**folC Dihydrofolate synthase/folylpolyglutamate synthase, Escherichia coli [P08192]**

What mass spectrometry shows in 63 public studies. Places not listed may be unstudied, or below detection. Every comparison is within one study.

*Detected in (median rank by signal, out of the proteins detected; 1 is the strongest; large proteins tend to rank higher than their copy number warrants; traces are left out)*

  cultured cells (Escherichia coli with Escherichia virus T7)  rank 700 of 2700 (1 study)
  cultured cells (Escherichia coli with Piromyces finnis)  rank 570 of 1600 (1 study)
  cultured cells  rank 780 of 1900 (52 studies, middle half 620 to 950)
  adhered cells  rank 710 of 1000 (1 study)
  cultured cells (Escherichia coli with Escherichia phage hildybeyeler)  rank 1200 of 2400 (1 study)
  biofilm  rank 1300 of 2100 (2 studies, 1200 to 1300)

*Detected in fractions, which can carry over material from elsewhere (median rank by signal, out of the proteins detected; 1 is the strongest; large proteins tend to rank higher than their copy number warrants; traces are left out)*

  cultured cells, membrane vesicles  rank 460 of 1500 (1 study)
  cultured cells, membrane vesicles, gradient fraction 8  rank 570 of 2000 (1 study)

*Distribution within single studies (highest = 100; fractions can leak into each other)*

  fractions of cultured cells: membrane vesicles, gradient fraction 8 100, membrane vesicles 95, membrane vesicles, gradient fraction 7 77, membrane vesicles, gradient fraction 10 75, down to membrane vesicles, gradient fraction 3 45

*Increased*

  90 min outgrowth vs stationary phase (0 min) — Escherichia coli K-12 cells growing in LB — 2.7-fold (n=2)
  rpoB H526Y mutant vs wild type — Escherichia coli MG1655 cultures grown to mid-log phase — 2-fold (n=3)
  0.95 mM glyphosate from start (chronic) vs vehicle control — Escherichia coli K-12 MG1655 cultures in minimal medium — 1.7-fold (n=3)

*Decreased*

  periplasmic hGH production (Hbp signal peptide) vs empty vector — Escherichia coli W3110 Δrha cells carrying a rhamnose-inducible expression vector, grown in LB — quantified only in empty vector (n=3)
  periplasmic hGH production (PhoA signal peptide) vs empty vector — Escherichia coli W3110 Δrha cells carrying a rhamnose-inducible expression vector, grown in LB — quantified only in empty vector (n=3)
  early stationary phase vs exponential phase — Escherichia coli K-12 DH5α cells grown in M9LB medium — 1.5-fold (n=3)
  early stationary phase vs exponential phase — OOPS interphase (protein-RNA adducts) from UV-cross-linked Escherichia coli K-12 DH5α cells grown in M9LB medium — 1.4-fold (n=3)
  sdsR deletion vs wild type — Escherichia coli K-12 MG1655 cells grown in Gutnick minimal medium and nitrogen-starved for 24 h — 1.5-fold (n=3)

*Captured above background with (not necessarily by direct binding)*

  Ap3A photoaffinity probe with UV vs beads only — streptavidin pull-downs from wild-type Escherichia coli cell lysate — quantified only in Ap3A probe (n=3)
  Ap3A photoaffinity probe with UV vs without UV — streptavidin pull-downs from wild-type Escherichia coli cell lysate — quantified only in Ap3A probe (n=3)
  PL5 probe enrichment vs DMSO — probe-labelled proteins enriched from live Escherichia coli K12 ΔpdxJ cells — 11-fold (n=3)
  PL7 probe enrichment vs DMSO — probe-labelled proteins enriched from live Escherichia coli K12 ΔpdxJ cells — 2.8-fold (n=3)
  PL8 probe enrichment vs DMSO — probe-labelled proteins enriched from live Escherichia coli K12 ΔpdxJ cells — 3.2-fold (n=3)
  PL10 probe enrichment vs DMSO — probe-labelled proteins enriched from live Escherichia coli K12 ΔpdxJ cells — 39-fold (n=3)
  phosphohistidine analog probe pull-down vs methyl control probe pull-down — photoaffinity probe streptavidin pull-downs from Escherichia coli K-12 lysate — 22-fold (n=3)